**MUC1 (Mucin-1) in Sus scrofa**

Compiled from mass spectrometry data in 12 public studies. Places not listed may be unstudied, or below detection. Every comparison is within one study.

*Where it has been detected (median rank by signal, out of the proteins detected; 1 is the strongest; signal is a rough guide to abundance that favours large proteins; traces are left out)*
stomach fundus  rank 280 of 2400 (1 study)
stomach pylorus  rank 610 of 3000 (1 study)
sperm  rank 540 of 1800 (1 study)
pancreatic ductal organoids  rank 2700 of 8300 (1 study)
anterior pituitary cells  rank 2400 of 6400 (1 study)
lung  rank 2500 of 6100 (1 study)
pancreas  rank 3000 of 6500 (2 studies, 1800 to 4100)

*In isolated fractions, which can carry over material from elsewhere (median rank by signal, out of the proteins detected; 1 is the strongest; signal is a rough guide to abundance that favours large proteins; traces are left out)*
gastric parietal cells, tubulovesicles  rank 96 of 2400 (1 study)
milk, extracellular vesicles  rank 33 of 280 (1 study)
seminal plasma, extracellular vesicles  rank 110 of 1700 (3 studies, 31 to 140)
gastric parietal cells, stimulation-associated vesicles  rank 210 of 2400 (1 study)

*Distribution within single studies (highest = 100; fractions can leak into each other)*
distal colon 100, proximal colon 74, jejunum 41